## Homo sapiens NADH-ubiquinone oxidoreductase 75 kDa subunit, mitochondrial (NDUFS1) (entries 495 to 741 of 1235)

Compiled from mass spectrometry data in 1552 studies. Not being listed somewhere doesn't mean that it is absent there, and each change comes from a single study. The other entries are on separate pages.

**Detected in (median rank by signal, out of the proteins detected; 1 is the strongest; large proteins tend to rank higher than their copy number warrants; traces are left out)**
* A549-ACE2 cells | #970 of 5700 (3 studies, 350 to 1200)
* colorectal tumor | #820 of 4000 (5 studies, 450 to 1100)
* T47D cells | #840 of 4300 (8 studies, middle half 610 to 1200)
* SK-N-SH cells (Homo sapiens with Severe acute respiratory syndrome coronavirus 2) | #880 of 4600 (1 study)
* vertebra | #980 of 5700 (1 study)
* colorectal cancer organoids | #880 of 4600 (4 studies, 390 to 1100)
* SW620 cells | #920 of 5000 (6 studies, 580 to 1300)
* cytotrophoblast progenitor cells | #700 of 2900 (1 study)
* OVSAHO cells | #920 of 5000 (1 study)
* skull | #840 of 4200 (2 studies, 820 to 870)
* A549-ACE2 cells (Homo sapiens with Severe acute respiratory syndrome coronavirus 2) | #990 of 5700 (3 studies, 460 to 1000)
* A1847 cells | #870 of 4400 (1 study)
* NCH82 cells | #670 of 2600 (1 study)
* Huh1 cells | #1000 of 5900 (2 studies, 620 to 1400)
* brain endothelial cells | #1200 of 8500 (1 study)
* KM12 cells | #970 of 5500 (2 studies, 840 to 1100)
* SCaBER cells | #970 of 5400 (1 study)
* GAMG cells | #1100 of 7000 (2 studies)
* cerebral arteries | #270 of 430 (1 study)
* RPTEC/TERT1 cells | #760 of 3300 (2 studies, 740 to 780)
* induced hepatocytes | #1000 of 5900 (1 study)
* MAST109 cells | #1200 of 8700 (1 study)
* MIA PaCa-2 cells | #940 of 5100 (13 studies, middle half 800 to 1400)
* intervertebral disc (Homo sapiens with Mycobacterium tuberculosis) | #490 of 1400 (1 study)
* low-density neutrophils | #750 of 3200 (1 study)
* melanoma | #1100 of 7300 (3 studies, 820 to 4700)
* air-liquid interface bronchial epithelial cultures (Homo sapiens with Rhinovirus C) | #580 of 1900 (1 study)
* gingival fibroblasts (Homo sapiens with Human alphaherpesvirus 1) | #960 of 5200 (1 study)
* HFFF-TERT fibroblasts | #1100 of 6900 (2 studies)
* ERα-CALUX cells | #920 of 4700 (1 study)
* NBL-S cells | #830 of 3900 (1 study)
* cerebral organoids | #980 of 5400 (9 studies, middle half 800 to 1300)
* C3A cells | #780 of 3400 (1 study)
* T cells | #820 of 3700 (7 studies, 540 to 1700)
* HEK293T cells (Homo sapiens with Severe acute respiratory syndrome coronavirus 2) | #970 of 5200 (1 study)
* SH-SY5Y cells | #1100 of 7100 (15 studies, middle half 920 to 1200)
* EOL-1 cells | #1000 of 5900 (1 study)
* H1299 cells | #1100 of 7300 (3 studies, 640 to 1300)
* BPH1 cells | #540 of 1600 (1 study)
* H9 embryonic stem cells | #910 of 4600 (1 study)
* pancreatic cancer cells | #1100 of 6300 (3 studies, 180 to 1400)
* PLB-985 cells | #1000 of 5900 (1 study)
* AGS cells | #990 of 5300 (3 studies, 840 to 1400)
* KARPAS-45 cells | #790 of 3400 (1 study)
* pelvis bone marrow | #1000 of 5500 (1 study)
* HT-29 cells | #1200 of 7100 (6 studies, 740 to 1300)
* double-positive cells | #1000 of 5800 (1 study)
* skeletal muscle myotubes | #800 of 3400 (2 studies, 290 to 1300)
* stem cell-derived cerebral organoids | #1000 of 5600 (1 study)
* endothelial colony forming cells | #1300 of 8300 (1 study)
* macrophages | #830 of 3600 (2 studies, 410 to 1200)
* LP-1 cells | #1200 of 8100 (1 study)
* HSB-2 cells | #800 of 3300 (1 study)
* OV81.2 cells | #1200 of 7200 (1 study)
* KGN cells | #890 of 4100 (3 studies, 710 to 1200)
* WPMY-1 cells | #770 of 3100 (1 study)
* intracellular in epithelial cells (Pseudomonas aeruginosa with Homo sapiens) | #900 of 4200 (1 study)
* anus | #710 of 2600 (1 study)
* vertebra bone marrow | #1000 of 5400 (1 study)
* liver endothelial cells | #1300 of 8400 (1 study)
* MM.1S cells | #1100 of 5600 (8 studies, middle half 880 to 1800)
* HPNE cells | #990 of 4900 (1 study)
* Burkitt lymphoma tumor | #980 of 4900 (1 study)
* SK-OV-3 cells | #940 of 4400 (4 studies, 400 to 1700)
* KM12L4a cells | #1100 of 5600 (1 study)
* cardiac endothelial cells | #1300 of 8400 (1 study)
* stem cell-derived islets | #970 of 4700 (1 study)
* ES-2 cells | #990 of 4800 (1 study)
* K562 cells | #1100 of 5900 (24 studies, middle half 680 to 1200)
* T-ALL cells | #990 of 4800 (2 studies, 560 to 1400)
* alveolar type 2 epithelial cells | #730 of 2600 (1 study)
* MDA-MB-231 cells | #970 of 4600 (36 studies, middle half 680 to 1400)
* colon cancer cells | #1100 of 6100 (1 study)
* coronary artery smooth muscle cells | #860 of 3600 (2 studies, 850 to 880)
* bronchial epithelial cells (Homo sapiens with Severe acute respiratory syndrome-related coronavirus) | #1100 of 5400 (1 study)
* medulla oblongata | #780 of 2900 (1 study)
* neuroepithelial stem cells | #820 of 3200 (1 study)
* Kasumi-1 cells | #1000 of 5200 (2 studies, 740 to 1300)
* neural stem cell spheroids | #750 of 2600 (1 study)
* NIH:OVCAR-3 cells | #1000 of 4900 (1 study)
* coronary artery endothelial cells | #910 of 3900 (4 studies, 280 to 1200)
* SKM-1 cells | #1100 of 6000 (1 study)
* N/TERT keratinocytes | #1000 of 4700 (1 study)
* Huh7 xenograft tumor (Homo sapiens with Mus musculus) | #970 of 4400 (1 study)
* monocyte-derived macrophages | #910 of 3900 (10 studies, middle half 800 to 1100)
* SK-N-BE(2)-C cells | #1000 of 4700 (1 study)
* WI-38 cells | #740 of 2500 (1 study)
* glioblastoma stem cells | #800 of 2900 (2 studies, 460 to 1100)
* LNCaP AI cells | #1200 of 6700 (1 study)
* intermediate monocytes | #950 of 4100 (1 study)
* telencephalic organoids | #1100 of 5900 (1 study)
* breast lobules | #450 of 900 (1 study)
* pancreatic stellate cells | #970 of 4200 (1 study)
* Mast97 cells | #1400 of 8700 (1 study)
* SCC-25 cells | #850 of 3300 (1 study)
* H292 cells | #610 of 1700 (1 study)
* pluripotent stem cells | #1100 of 5600 (1 study)
* OVCAR-3 cells | #1300 of 7300 (3 studies, 730 to 1400)
* OPM-2 cells | #1300 of 8100 (1 study)
* SK-BR-3 cells | #1100 of 5600 (3 studies, 260 to 3300)
* neural stem cells | #1400 of 8400 (2 studies, 1200 to 1500)
* hematopoietic stem cells | #880 of 3500 (1 study)
* olfactory neuroepithelial cells | #810 of 2900 (1 study)
* KM12C cells | #1200 of 6800 (1 study)
* ARPE-19 cells | #1200 of 6600 (2 studies, 870 to 1600)
* DAOY cells | #1200 of 5900 (2 studies, 1100 to 1300)
* tumor-associated macrophages | #1000 of 4700 (2 studies, 920 to 1200)
* glomeruli | #610 of 1600 (3 studies, 430 to 760)
* H1688 cells | #720 of 2200 (1 study)
* A549-ACE2 cells (Homo sapiens with Severe acute respiratory syndrome-related coronavirus) | #1200 of 5700 (1 study)
* OE33 cells | #1000 of 4600 (2 studies, 680 to 1400)
* JeKo-1 cells | #1100 of 5500 (1 study)
* mesenchymal stem cells | #1100 of 4800 (4 studies, 540 to 1500)
* ChiPS4 cells | #960 of 3900 (1 study)
* UT-7 cells | #1200 of 5900 (1 study)
* cerebral thrombus | #360 of 530 (1 study)
* glioma stem cells | #1300 of 7000 (3 studies, 1000 to 1500)
* Panc-1 cells | #1200 of 5600 (8 studies, middle half 880 to 1300)
* BT-20 cells | #1200 of 6000 (2 studies, 930 to 1500)
* endometrial organoids | #500 of 1100 (1 study)
* SQ20B cells | #880 of 3200 (1 study)
* bronchial epithelial cells (Homo sapiens with Severe acute respiratory syndrome coronavirus 2) | #1100 of 5400 (1 study)
* HMy2.C1R cells | #1400 of 7700 (1 study)
* BeWo b30 cells | #990 of 4000 (1 study)
* K029A cells | #1300 of 6600 (1 study)
* meibomian gland carcinoma cells | #960 of 3800 (1 study)
* blood platelets | #890 of 3200 (3 studies, 400 to 1100)
* BE(2)-C cells | #1200 of 5400 (2 studies, 770 to 1500)
* NT2 cells | #1200 of 6100 (2 studies, 910 to 1600)
* duodenum | #580 of 1300 (2 studies, 530 to 620)
* SK-HEP-1 cells | #950 of 3600 (1 study)
* adipose-derived stem cells | #880 of 3100 (1 study)
* lung | #920 of 3400 (9 studies, middle half 480 to 1100)
* endometrial stromal cells | #560 of 1300 (1 study)
* HEK293 Flp-In cells | #1500 of 8400 (1 study)
* CCRF-CEM cells | #960 of 3600 (1 study)
* Ramos cells | #1100 of 4500 (5 studies, 640 to 1200)
* ME-1 cells | #1200 of 5800 (1 study)
* skull bone marrow | #1100 of 4300 (1 study)
* decidua | #700 of 1900 (1 study)
* EBC-1 cells | #1100 of 5000 (2 studies, 840 to 1400)
* umbilical vein endothelial cells | #1000 of 4100 (6 studies, 660 to 1900)
* U937 cells | #1200 of 5800 (5 studies, 920 to 2600)
* Caki-2 cells | #920 of 3300 (1 study)
* monocyte-derived dendritic cells | #750 of 2100 (1 study)
* pancreatic stroma | #730 of 2000 (1 study)
* iPSC-derived midbrain dopaminergic neurons | #1300 of 6800 (2 studies, 1200 to 1500)
* DU145 cells | #1300 of 6200 (2 studies, 1100 to 1400)
* SeAx cells | #970 of 3500 (1 study)
* frontal lobe | #890 of 3000 (1 study)
* DLD-1 cells | #1000 of 3800 (9 studies, middle half 800 to 1100)
* trophectoderm-like cells | #1500 of 8600 (1 study)
* microglia | #1400 of 7200 (1 study)
* PC-3 and PC-3M cells | #850 of 2600 (1 study)
* HFF-1 cells | #1100 of 4700 (4 studies, 560 to 1300)
* AC16 cells | #1300 of 6500 (2 studies, 1200 to 1500)
* P12-ICHIKAWA cells | #960 of 3300 (1 study)
* keratinocytes | #1100 of 4100 (6 studies, 390 to 1300)
* ventricular zone | #850 of 2600 (1 study)
* foreskin fibroblasts | #920 of 3000 (3 studies, 780 to 1000)
* blood outgrowth endothelial cells | #1500 of 8300 (1 study)
* LX-2 cells | #1400 of 7300 (2 studies, 1100 to 1800)
* BT40 cells | #1100 of 4600 (1 study)
* KM12SM cells | #1400 of 6700 (1 study)
* SNU-387 cells | #1300 of 6300 (2 studies, 1100 to 1600)
* CHP-212 cells | #740 of 1900 (1 study)
* tonsil | #1000 of 3600 (2 studies, 690 to 1300)
* BJ fibroblasts | #840 of 2500 (1 study)
* placenta | #680 of 1600 (3 studies, 610 to 1200)
* MM6 cells | #1300 of 5900 (1 study)
* bone marrow reticulocytes | #710 of 1700 (1 study)
* sputum | #800 of 2200 (2 studies, 670 to 930)
* NCI-H838 cells | #960 of 3100 (1 study)
* JHOC-5 cells | #1400 of 6900 (2 studies, 810 to 2000)
* HEL cells | #1300 of 5500 (1 study)
* IMR-32 cells | #960 of 3200 (1 study)
* Jurkat cells | #1300 of 5900 (18 studies, middle half 1100 to 1800)
* CaOV3 cells | #1200 of 5000 (1 study)
* MOLT-16 cells | #1000 of 3400 (1 study)
* OMM2.5 cells | #1000 of 3400 (1 study)
* 1411H cells | #790 of 2100 (1 study)
* patient-derived glioblastoma cells | #1100 of 4100 (1 study)
* ECRF24 cells | #1000 of 3300 (1 study)
* pancreatic tumor stroma | #760 of 1900 (1 study)
* JSQ-3 cells | #1000 of 3300 (1 study)
* platelets | #1000 of 3300 (6 studies, 820 to 1200)
* RS4;11 cells | #1300 of 5800 (1 study)
* SUP-T1 cells | #910 of 2700 (2 studies, 720 to 1100)
* HT-1080 cells | #1200 of 5000 (5 studies, 520 to 2000)
* pluripotent stem cell-derived neurons | #1100 of 4100 (1 study)
* sonicate fluid | #920 of 2700 (1 study)
* thrombus | #750 of 1800 (2 studies, 420 to 1100)
* RPE1 cells | #1100 of 3800 (4 studies, 650 to 1400)
* HPAC cells | #880 of 2400 (3 studies, 710 to 1000)
* SUIT-2 cells | #860 of 2300 (2 studies, 820 to 890)
* Panc 10.05 cells | #1300 of 5500 (1 study)
* epidermis of skin equivalent | #1100 of 3700 (1 study)
* synovial fibroblasts | #1100 of 4100 (2 studies, 790 to 1500)
* infrarenal aorta | #870 of 2300 (1 study)
* trigeminal ganglion | #860 of 2300 (1 study)
* BEAS-2B cells | #1300 of 5100 (2 studies, 1100 to 1400)
* QH cells | #1100 of 3500 (1 study)
* OVCAR-8 cells | #1400 of 6000 (3 studies, 1200 to 2000)
* monocyte-derived mature dendritic cells (Homo sapiens with Human alphaherpesvirus 1) | #1100 of 3900 (1 study)
* C1R cells | #860 of 2200 (1 study)
* NCI-H1650 cells | #1100 of 3300 (1 study)
* esophageal epithelium | #910 of 2500 (1 study)
* LOUCY cells | #1100 of 3600 (1 study)
* mature monocyte-derived dendritic cells (Homo sapiens with human herpesvirus 1) | #1100 of 3800 (1 study)
* testicular peritubular cells | #930 of 2600 (2 studies, 710 to 1100)
* aortic endothelial cells | #1400 of 6100 (2 studies, 1200 to 1600)
* carotid atherosclerotic plaque | #1000 of 3000 (2 studies, 930 to 1100)
* THP-1 macrophages | #1300 of 5200 (6 studies, 840 to 2300)
* skin dermal-epidermal junction | #560 of 920 (1 study)
* SW48 cells | #1100 of 3400 (1 study)
* SNU-423 cells | #1500 of 6600 (1 study)
* hESC-derived organoids | #1600 of 7200 (1 study)
* lung airway cells | #720 of 1500 (1 study)
* gingiva | #710 of 1400 (1 study)
* HLE-B3 cells | #1300 of 4600 (1 study)
* cortical neurons | #870 of 2200 (1 study)
* oral squamous cell carcinoma | #1300 of 4600 (1 study)
* HFF-1 cells (Homo sapiens with Monkeypox virus) | #1000 of 3000 (1 study)
* Huh-7 Lunet cells | #980 of 2700 (1 study)
* germinal vesicle oocytes | #1500 of 6000 (1 study)
* gastric tumor tissue immune cells | #760 of 1600 (1 study)
* IMR-90 cells | #1600 of 7500 (1 study)
* hepatocyte-like cells | #1100 of 3300 (1 study)
* SUM159PT cells | #1400 of 5600 (5 studies, 910 to 3000)
* pancreatic β-like cell spheroids | #930 of 2400 (1 study)
* MKL-1 cells (Homo sapiens with Merkel cell polyomavirus) | #1200 of 3900 (1 study)
* thyroid | #850 of 1900 (3 studies, 560 to 1100)
* HK-2 cells (Homo sapiens with Severe acute respiratory syndrome coronavirus 2) | #1300 of 4300 (1 study)
* HEK293T cells (Homo sapiens with Human immunodeficiency virus 1) | #570 of 880 (1 study)
* intrahepatic cholangiocarcinoma cell lines | #990 of 2700 (1 study)
* Hs 766T cells | #940 of 2400 (2 studies, 720 to 1200)
* olfactory mucosa | #1100 of 3300 (1 study)
* ALL-SIL cells | #1100 of 3300 (1 study)
* podocytes | #1000 of 2700 (2 studies, 960 to 1000)
* KURAMOCHI cells | #1400 of 5100 (1 study)
* embryo | #670 of 1200 (1 study)
* mammary gland | #600 of 950 (1 study)
* gastric tumor tissue | #750 of 1500 (1 study)
* MFM223 and MDA-MB-231 cells | #1600 of 6900 (1 study)
* H1792 cells | #1000 of 2900 (1 study)
* HPB-ALL cells | #1100 of 3200 (1 study)
* LN-229 cells | #1000 of 2900 (1 study)